**Oryza sativa Os05g0388600 (Os05g0388600 protein)**

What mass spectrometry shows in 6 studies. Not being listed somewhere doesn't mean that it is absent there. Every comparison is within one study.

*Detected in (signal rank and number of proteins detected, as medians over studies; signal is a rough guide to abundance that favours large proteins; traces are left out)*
  leaf	no. 650 of 7700 (4 studies, 350 to 870)
  seed	no. 1300 of 6000 (1 study)
  seedling	no. 1100 of 4200 (1 study)
  shoot	no. 1400 of 4300 (1 study)
  shoot (Oryza sativa with Rhizoctonia solani)	no. 1400 of 4300 (1 study)

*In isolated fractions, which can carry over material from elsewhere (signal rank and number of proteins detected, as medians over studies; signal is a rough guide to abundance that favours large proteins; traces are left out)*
  shoot, extracellular vesicles (Oryza sativa with Rhizoctonia solani)	no. 800 of 3300 (1 study)
  shoot, extracellular vesicles	no. 990 of 3900 (1 study)

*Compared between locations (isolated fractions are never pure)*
  Oryza sativa | seed vs leaf | 2.3× lower (n=3)